== Plasma amines after 8 weeks of endurance treadmill training versus sedentary control in male F344 rats ==

Six-month-old male Fischer 344 rats completed eight weeks of progressive treadmill running at about 70% of maximal oxygen uptake, five days a week, or sat on a stationary treadmill as sedentary controls; both groups were collected at the same time. Plasma amino acids and related amines were measured by targeted LC-MS/MS against isotope-labelled standards.

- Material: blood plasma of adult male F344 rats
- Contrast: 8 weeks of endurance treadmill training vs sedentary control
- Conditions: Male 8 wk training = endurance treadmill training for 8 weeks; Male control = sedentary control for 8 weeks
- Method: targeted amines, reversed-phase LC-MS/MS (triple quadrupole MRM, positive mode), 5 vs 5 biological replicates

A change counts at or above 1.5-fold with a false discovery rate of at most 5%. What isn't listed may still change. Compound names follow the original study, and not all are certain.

Of 36 compounds tested, none was higher and 1 lower in “Male 8 wk training” than in “Male control”.

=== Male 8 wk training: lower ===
- Cystathionine; 2.2-fold, 5/5 agree

Cystathionine, the intermediate of the transsulfuration pathway that converts homocysteine to cysteine, is the amine found to change, falling in trained animals. It is a low-abundance plasma metabolite, so the change concerns a small pool rather than the bulk amino acid supply.